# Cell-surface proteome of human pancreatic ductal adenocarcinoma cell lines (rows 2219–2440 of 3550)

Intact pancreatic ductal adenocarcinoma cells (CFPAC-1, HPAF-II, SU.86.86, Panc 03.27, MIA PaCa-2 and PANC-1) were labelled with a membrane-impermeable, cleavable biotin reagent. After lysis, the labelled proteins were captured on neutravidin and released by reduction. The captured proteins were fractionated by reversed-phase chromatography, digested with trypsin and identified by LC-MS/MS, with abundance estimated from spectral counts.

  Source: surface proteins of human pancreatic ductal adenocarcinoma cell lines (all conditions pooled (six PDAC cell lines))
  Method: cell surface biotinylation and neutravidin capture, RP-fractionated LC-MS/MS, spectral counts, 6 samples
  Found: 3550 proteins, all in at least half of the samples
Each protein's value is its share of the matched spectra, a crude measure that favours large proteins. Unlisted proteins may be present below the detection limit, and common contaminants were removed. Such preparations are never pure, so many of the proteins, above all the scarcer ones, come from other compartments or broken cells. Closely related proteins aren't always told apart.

| Rank | Symbol | Protein name | Amount (ppm) |
| --- | --- | --- | --- |
| 2219 | ASNS | Asparagine synthetase [glutamine-hydrolyzing] | 43 |
| 2220 | HAT1 | Histone acetyltransferase type B catalytic subunit | 43 |
| 2221 | UPP1 | Uridine phosphorylase 1 | 43 |
| 2222 | RAP1BL | Ras-related protein Rap-1b-like protein | 43 |
| 2223 | GSDMB | Gasdermin-B | 43 |
| 2224 | COPS2 | COP9 signalosome complex subunit 2 | 43 |
| 2225 | MAGED2 | Melanoma-associated antigen D2 | 43 |
| 2226 | RSU1 | Ras suppressor protein 1 | 43 |
| 2227 | MECP2 | Methyl-CpG-binding protein 2 | 42 |
| 2228 | PAWR | PRKC apoptosis WT1 regulator protein | 42 |
| 2229 | SORBS3 | Vinexin | 42 |
| 2230 | NCBP3 | Nuclear cap-binding protein subunit 3 | 42 |
| 2231 | TBC1D15 | TBC1 domain family member 15 | 42 |
| 2232 | DNAJB4 | DnaJ homolog subfamily B member 4 | 42 |
| 2233 | PRRC1 | Protein PRRC1 | 42 |
| 2234 | MLX | Max-like protein X | 42 |
| 2235 | BET1 | BET1 homolog | 42 |
| 2236 | HDHD3 | Haloacid dehalogenase-like hydrolase domain-containing protein 3 | 42 |
| 2237 | CES2 | Cocaine esterase | 42 |
| 2238 | PSMD7 | 26S proteasome non-ATPase regulatory subunit 7 | 42 |
| 2239 | SPCS3 | Signal peptidase complex subunit 3 | 42 |
| 2240 | SPTBN2 | Spectrin beta chain, non-erythrocytic 2 | 42 |
| 2241 | PGM2L1 | Glucose 1,6-bisphosphate synthase | 42 |
| 2242 | UTP18 | U3 small nucleolar RNA-associated protein 18 homolog | 42 |
| 2243 | PYCR2 | Pyrroline-5-carboxylate reductase 2 | 42 |
| 2244 | POLD3 | DNA polymerase delta subunit 3 | 42 |
| 2245 | PIN1 | Peptidyl-prolyl cis-trans isomerase NIMA-interacting 1 | 42 |
| 2246 | TBC1D4 | TBC1 domain family member 4 | 42 |
| 2247 | RNMT | mRNA cap guanine-N(7) methyltransferase | 42 |
| 2248 | SRSF5 | Serine/arginine-rich splicing factor 5 | 42 |
| 2249 | SCAMP2 | Secretory carrier-associated membrane protein 2 | 42 |
| 2250 | SLAIN2 | SLAIN motif-containing protein 2 | 42 |
| 2251 | PCYT1A | Choline-phosphate cytidylyltransferase A | 42 |
| 2252 | SPATS2L | SPATS2-like protein | 42 |
| 2253 | MRPS12 | Small ribosomal subunit protein uS12m | 42 |
| 2254 | ACTL6A | Actin-like protein 6A | 42 |
| 2255 | ADISSP | Adipose-secreted signaling protein | 41 |
| 2256 | DSC2 | Desmocollin-2 | 41 |
| 2257 | TSNAX | Translin-associated protein X | 41 |
| 2258 | MPG | DNA-3-methyladenine glycosylase | 41 |
| 2259 | NDUFA4 | Cytochrome c oxidase subunit NDUFA4 | 41 |
| 2260 | PSMA6 | Proteasome subunit alpha type-6 | 41 |
| 2261 | RRAS | Ras-related protein R-Ras | 41 |
| 2262 | MSH2 | DNA mismatch repair protein Msh2 | 41 |
| 2263 | MNAT1 | CDK-activating kinase assembly factor MAT1 | 41 |
| 2264 | WDR74 | WD repeat-containing protein 74 | 41 |
| 2265 | MAZ | Myc-associated zinc finger protein | 41 |
| 2266 | CSDE1 | Cold shock domain-containing protein E1 | 41 |
| 2267 | XIAP | E3 ubiquitin-protein ligase XIAP | 41 |
| 2268 | CLDND1 | Claudin domain-containing protein 1 | 40 |
| 2269 | CALB2 | Calretinin | 40 |
| 2270 | CUTA | Protein CutA | 40 |
| 2271 | TBL2 | Transducin beta-like protein 2 | 40 |
| 2272 | RPL31 | Large ribosomal subunit protein eL31 | 40 |
| 2273 | PLSCR1 | Phospholipid scramblase 1 | 40 |
| 2274 | IFIT3 | Interferon-induced protein with tetratricopeptide repeats 3 | 40 |
| 2275 | MAGOH | Protein mago nashi homolog | 40 |
| 2276 | DAD1 | Dolichyl-diphosphooligosaccharide--protein glycosyltransferase subunit DAD1 | 40 |
| 2277 | DECR2 | Peroxisomal 2,4-dienoyl-CoA reductase [(3E)-enoyl-CoA-producing] | 40 |
| 2278 | NUP205 | Nuclear pore complex protein Nup205 | 40 |
| 2279 | LFNG | Beta-1,3-N-acetylglucosaminyltransferase lunatic fringe | 40 |
| 2280 | LMCD1 | LIM and cysteine-rich domains protein 1 | 40 |
| 2281 | CIAO1 | Probable cytosolic iron-sulfur protein assembly protein CIAO1 | 40 |
| 2282 | CARS2 | Probable cysteine--tRNA ligase, mitochondrial | 40 |
| 2283 | POLDIP2 | Polymerase delta-interacting protein 2 | 40 |
| 2284 | PSEN1 | Presenilin-1 | 40 |
| 2285 | KIF11 | Kinesin-like protein KIF11 | 40 |
| 2286 | PDS5B | Sister chromatid cohesion protein PDS5 homolog B | 40 |
| 2287 | SMARCA5 | SWI/SNF-related matrix-associated actin-dependent regulator of chromatin subfamily A member 5 | 40 |
| 2288 | DBR1 | Lariat debranching enzyme | 40 |
| 2289 | COASY | Bifunctional coenzyme A synthase | 40 |
| 2290 | HARS2 | Histidine--tRNA ligase, mitochondrial | 40 |
| 2291 | NBN | Nibrin | 40 |
| 2292 | NADK2 | NAD kinase 2, mitochondrial | 40 |
| 2293 | HIGD1A | HIG1 domain family member 1A, mitochondrial | 40 |
| 2294 | BOLA2 | BolA-like protein 2 | 39 |
| 2295 | UNC93B1 | Protein unc-93 homolog B1 | 39 |
| 2296 | PLXND1 | Plexin-D1 | 39 |
| 2297 | GPRIN1 | G protein-regulated inducer of neurite outgrowth 1 | 39 |
| 2298 | ATP5MJ | ATP synthase F(0) complex subunit j, mitochondrial | 39 |
| 2299 | LPCAT1 | Lysophosphatidylcholine acyltransferase 1 | 39 |
| 2300 | AXL | Tyrosine-protein kinase receptor UFO | 39 |
| 2301 | ARFGAP3 | ADP-ribosylation factor GTPase-activating protein 3 | 39 |
| 2302 | NDUFB5 | NADH dehydrogenase [ubiquinone] 1 beta subcomplex subunit 5, mitochondrial | 39 |
| 2303 | RBM34 | RNA-binding protein 34 | 39 |
| 2304 | XPO7 | Exportin-7 | 39 |
| 2305 | STEAP2 | Metalloreductase STEAP2 | 39 |
| 2306 | RNASEH1 | Ribonuclease H1 | 39 |
| 2307 | DEGS1 | Sphingolipid delta(4)-desaturase DES1 | 39 |
| 2308 | STX18 | Syntaxin-18 | 39 |
| 2309 | RBX1 | E3 ubiquitin-protein ligase RBX1 | 39 |
| 2310 | TEX264 | Testis-expressed protein 264 | 39 |
| 2311 | HSPE1-MOB4 | Protein HSPE1-MOB4 | 39 |
| 2312 | SOAT1 | Sterol O-acyltransferase 1 | 39 |
| 2313 | ZNRD2 | Protein ZNRD2 | 39 |
| 2314 | SRPRA | Signal recognition particle receptor subunit alpha | 39 |
| 2315 | ENAH | Protein enabled homolog | 39 |
| 2316 | CUX2 | Homeobox protein cut-like 2 | 39 |
| 2317 | THBS2 | Thrombospondin-2 | 39 |
| 2318 | GATAD2A | Transcriptional repressor p66-alpha | 39 |
| 2319 | COMMD9 | COMM domain-containing protein 9 | 39 |
| 2320 | RAMAC | RNA guanine-N7 methyltransferase activating subunit | 39 |
| 2321 | NUB1 | NEDD8 ultimate buster 1 | 39 |
| 2322 | EXOC6B | Exocyst complex component 6B | 39 |
| 2323 | GNG12 | Guanine nucleotide-binding protein G(I)/G(S)/G(O) subunit gamma-12 | 39 |
| 2324 | DHRS2 | Dehydrogenase/reductase SDR family member 2, mitochondrial | 39 |
| 2325 | HSPA4L | Heat shock 70 kDa protein 4L | 39 |
| 2326 | PRPF6 | Pre-mRNA-processing factor 6 | 38 |
| 2327 | PLPP1 | Phospholipid phosphatase 1 | 38 |
| 2328 | TFG | Protein TFG | 38 |
| 2329 | CA12 | Carbonic anhydrase 12 | 38 |
| 2330 | NOC2L | Nucleolar complex protein 2 homolog | 38 |
| 2331 | MACROD1 | ADP-ribose glycohydrolase MACROD1 | 38 |
| 2332 | ADAP1 | Arf-GAP with dual PH domain-containing protein 1 | 38 |
| 2333 | TRIM16 | Tripartite motif-containing protein 16 | 38 |
| 2334 | MRPL44 | Large ribosomal subunit protein mL44 | 38 |
| 2335 | COL4A2 | Collagen alpha-2(IV) chain | 38 |
| 2336 | DDT | D-dopachrome decarboxylase | 38 |
| 2337 | VAMP7 | Vesicle-associated membrane protein 7 | 38 |
| 2338 | NARS2 | Asparaginyl-tRNA synthetase | 38 |
| 2339 | NT5C | 5'(3')-deoxyribonucleotidase, cytosolic type | 38 |
| 2340 | MPRIP | Myosin phosphatase Rho-interacting protein | 38 |
| 2341 | VPS26A | Vacuolar protein sorting-associated protein 26A | 38 |
| 2342 | TPD52 | Tumor protein D52 | 38 |
| 2343 | CAVIN3 | Caveolae-associated protein 3 | 38 |
| 2344 | MTIF3 | Translation initiation factor IF-3, mitochondrial | 37 |
| 2345 | CORO1A | Coronin-1A | 37 |
| 2346 | TIMMDC1 | Complex I assembly factor TIMMDC1, mitochondrial | 37 |
| 2347 | CEP170 | Centrosomal protein of 170 kDa | 37 |
| 2348 | PCCA | Propionyl-CoA carboxylase alpha chain, mitochondrial | 37 |
| 2349 | RNF149 | E3 ubiquitin-protein ligase RNF149 | 37 |
| 2350 | LRRC8A | Volume-regulated anion channel subunit LRRC8A | 37 |
| 2351 | PYCARD | Apoptosis-associated speck-like protein containing a CARD | 37 |
| 2352 | LYPLA1 | Acyl-protein thioesterase 1 | 37 |
| 2353 | ALG1 | Chitobiosyldiphosphodolichol beta-mannosyltransferase | 37 |
| 2354 | NSFL1C | NSFL1 cofactor p47 | 37 |
| 2355 | ERGIC3 | Endoplasmic reticulum-Golgi intermediate compartment protein 3 | 37 |
| 2356 | NOP16 | Nucleolar protein 16 | 37 |
| 2357 | RANBP6 | Ran-binding protein 6 | 37 |
| 2358 | RAB35 | Ras-related protein Rab-35 | 37 |
| 2359 | AKAP8 | A-kinase anchor protein 8 | 37 |
| 2360 | USP8 | Ubiquitin carboxyl-terminal hydrolase 8 | 37 |
| 2361 | PLD3 | 5'-3' exonuclease PLD3 | 37 |
| 2362 | DUSP23 | Dual specificity protein phosphatase 23 | 37 |
| 2363 | PLPP2 | Phospholipid phosphatase 2 | 37 |
| 2364 | EIF2B2 | Translation initiation factor eIF2B subunit beta | 37 |
| 2365 | TK1 | Thymidine kinase, cytosolic | 37 |
| 2366 | RPP40 | Ribonuclease P protein subunit p40 | 37 |
| 2367 | NUDCD1 | NudC domain-containing protein 1 | 36 |
| 2368 | NAA15 | N-alpha-acetyltransferase 15, NatA auxiliary subunit | 36 |
| 2369 | APOBEC3C | DNA dC->dU-editing enzyme APOBEC-3C | 36 |
| 2370 | LRRC1 | Leucine-rich repeat-containing protein 1 | 36 |
| 2371 | NAGK | N-acetyl-D-glucosamine kinase | 36 |
| 2372 | CCDC12 | Coiled-coil domain-containing protein 12 | 36 |
| 2373 | REEP4 | Receptor expression-enhancing protein 4 | 36 |
| 2374 | PIGR | Polymeric immunoglobulin receptor | 36 |
| 2375 | STAT2 | Signal transducer and activator of transcription 2 | 36 |
| 2376 | PPP1R10 | Serine/threonine-protein phosphatase 1 regulatory subunit 10 | 36 |
| 2377 | STT3B | Dolichyl-diphosphooligosaccharide--protein glycosyltransferase subunit STT3B | 36 |
| 2378 | RBM33 | RNA-binding protein 33 | 36 |
| 2379 | PIP4P1 | Type 1 phosphatidylinositol 4,5-bisphosphate 4-phosphatase | 36 |
| 2380 | MUC13 | Mucin-13 | 36 |
| 2381 | HMCES | Abasic site processing protein HMCES | 36 |
| 2382 | VWA1 | von Willebrand factor A domain-containing protein 1 | 36 |
| 2383 | MRPS30 | Large ribosomal subunit protein mL65 | 36 |
| 2384 | EMC2 | ER membrane protein complex subunit 2 | 36 |
| 2385 | PPID | Peptidyl-prolyl cis-trans isomerase D | 36 |
| 2386 | ELMO2 | Engulfment and cell motility protein 2 | 36 |
| 2387 | FLYWCH2 | FLYWCH family member 2 | 36 |
| 2388 | NAGLU | Alpha-N-acetylglucosaminidase | 36 |
| 2389 | RING1 | E3 ubiquitin-protein ligase RING1 | 36 |
| 2390 | RBM14 | RNA-binding protein 14 | 36 |
| 2391 | COA7 | Cytochrome c oxidase assembly factor 7 | 35 |
| 2392 | DHRS9 | Dehydrogenase/reductase SDR family member 9 | 35 |
| 2393 | ZNF346 | Zinc finger protein 346 | 35 |
| 2394 | GOLM1 | Golgi membrane protein 1 | 35 |
| 2395 | OXCT1 | Succinyl-CoA:3-ketoacid coenzyme A transferase 1, mitochondrial | 35 |
| 2396 | DNMT1 | DNA (cytosine-5)-methyltransferase 1 | 35 |
| 2397 | SUMF2 | Inactive C-alpha-formylglycine-generating enzyme 2 | 35 |
| 2398 | NUP85 | Nuclear pore complex protein Nup85 | 35 |
| 2399 | PFDN5 | Prefoldin subunit 5 | 35 |
| 2400 | STK24 | Serine/threonine-protein kinase 24 | 35 |
| 2401 | IGSF3 | Immunoglobulin superfamily member 3 | 35 |
| 2402 | ZNF579 | Zinc finger protein 579 | 35 |
| 2403 | CNN3 | Calponin-3 | 35 |
| 2404 | COG3 | Conserved oligomeric Golgi complex subunit 3 | 35 |
| 2405 | TM9SF2 | Transmembrane 9 superfamily member 2 | 35 |
| 2406 | RPE | Ribulose-phosphate 3-epimerase | 35 |
| 2407 | SLC1A5 | Neutral amino acid transporter B(0) | 35 |
| 2408 | PITPNB | Phosphatidylinositol transfer protein beta isoform | 35 |
| 2409 | TBC1D10B | TBC1 domain family member 10B | 35 |
| 2410 | HPSE | Heparanase | 35 |
| 2411 | ABHD10 | Palmitoyl-protein thioesterase ABHD10, mitochondrial | 35 |
| 2412 | GSDMD | Gasdermin-D | 35 |
| 2413 | MPHOSPH6 | M-phase phosphoprotein 6 | 35 |
| 2414 | CETN2 | Centrin-2 | 35 |
| 2415 | REEP6 | Receptor expression-enhancing protein 6 | 35 |
| 2416 | HNRNPUL1 | Heterogeneous nuclear ribonucleoprotein U-like protein 1 | 35 |
| 2417 | PRXL2A | Peroxiredoxin-like 2A | 34 |
| 2418 | VAC14 | Protein VAC14 homolog | 34 |
| 2419 | SORBS2 | Sorbin and SH3 domain-containing protein 2 | 34 |
| 2420 | ELAVL1 | ELAV-like protein 1 | 34 |
| 2421 | PAFAH1B1 | Platelet-activating factor acetylhydrolase IB subunit beta | 34 |
| 2422 | CASK | Peripheral plasma membrane protein CASK | 34 |
| 2423 | TNFRSF6B | Tumor necrosis factor receptor superfamily member 6B | 34 |
| 2424 | STRN4 | Striatin-4 | 34 |
| 2425 | RPRD2 | Regulation of nuclear pre-mRNA domain-containing protein 2 | 34 |
| 2426 | PCBD2 | Pterin-4-alpha-carbinolamine dehydratase 2 | 34 |
| 2427 | ULBP3 | UL16-binding protein 3 | 34 |
| 2428 | TMEM97 | Sigma intracellular receptor 2 | 34 |
| 2429 | CDH5 | Cadherin-5 | 34 |
| 2430 | CDKN1A | Cyclin-dependent kinase inhibitor 1 | 34 |
| 2431 | PCSK9 | Proprotein convertase subtilisin/kexin type 9 | 34 |
| 2432 | CYC1 | Cytochrome c1, heme protein, mitochondrial | 34 |
| 2433 | TTC9C | Tetratricopeptide repeat protein 9C | 34 |
| 2434 | NEK7 | Serine/threonine-protein kinase Nek7 | 34 |
| 2435 | PNKD | Probable thioesterase PNKD | 34 |
| 2436 | RPA2 | Replication protein A 32 kDa subunit | 34 |
| 2437 | FBXO2 | F-box only protein 2 | 34 |
| 2438 | TNFRSF10D | Tumor necrosis factor receptor superfamily member 10D | 34 |
| 2439 | UFD1 | Ubiquitin recognition factor in ER-associated degradation protein 1 | 34 |
| 2440 | FAM114A2 | Protein FAM114A2 | 34 |